Title: Chitinase domain-containing protein 1 (B4DN31), Homo sapiens

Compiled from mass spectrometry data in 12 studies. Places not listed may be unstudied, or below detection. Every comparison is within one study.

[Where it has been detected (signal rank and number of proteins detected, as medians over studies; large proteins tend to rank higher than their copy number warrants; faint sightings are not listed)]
- craniopharyngioma; no. 1200 of 5300 (1 study)
- blood platelets; no. 1300 of 4100 (1 study)
- GAMG cells; no. 1800 of 6600 (1 study)
- hTERT-BJ-5ta fibroblasts; no. 1200 of 2300 (1 study)
- neutrophils; no. 1400 of 2500 (1 study)
- coronary artery smooth muscle cells; no. 1900 of 3600 (2 studies)
- T2 cells; no. 2200 of 4700 (1 study)
- T24 cells; no. 2800 of 5700 (1 study)
- breast; no. 3700 of 7300 (1 study)
- RKO cells; no. 3500 of 5900 (1 study)
- U2OS cells; no. 3900 of 6400 (1 study)

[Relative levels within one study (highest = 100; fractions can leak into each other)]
- LNCaP cells 100, GAMG cells 89, Jurkat cells 34, MCF7 cells 26, down to HepG2 cells 12

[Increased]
- surface proteins of human monocyte-derived macrophages differentiated in culture from CD14+ blood monocytes; interleukin-4 (M2a polarisation) vs M-CSF-only control: 1.7× (n=2)

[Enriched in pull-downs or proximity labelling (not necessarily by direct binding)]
- streptavidin pull-downs of cell-surface proximity-labelled human MEL562 melanoma cells; TLR7 probe vs IgG control: 9.2× (n=3)